Staphylococcus aureus aur (Neutral metalloproteinase)

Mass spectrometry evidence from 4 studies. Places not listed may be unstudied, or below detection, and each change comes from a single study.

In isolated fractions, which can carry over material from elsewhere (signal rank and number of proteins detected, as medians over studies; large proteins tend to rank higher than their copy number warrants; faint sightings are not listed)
cultured cells, culture medium	no. 34 of 500 (3 studies, 20 to 42)

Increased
xdrA mutant vs wild type, stationary phase (15 h) [secreted proteins (TCA-precipitated culture supernatant) of Staphylococcus aureus USA300 LAC grown in TSB for 15 h]: 2.8-fold (n=3)
growth in milk vs growth on bovine serum [Staphylococcus aureus JE2 (MRSA) cultures grown on agar]: quantified only in Milk (n=5)

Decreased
16 h vs 3 h of growth [cells of Staphylococcus aureus USA300 LAC grown in TSB]: 3.1-fold (n=4)
16 h vs 3 h of growth [secreted proteins from Staphylococcus aureus USA300 LAC cultures grown in TSB]: 4.2-fold (n=4)
SS1045B (0.5 uM, 18 h) vs DMSO vehicle [culture supernatant (secretome) of methicillin-resistant Staphylococcus aureus MRSA-1369 grown in chemically defined medium]: 1.4-fold (n=3)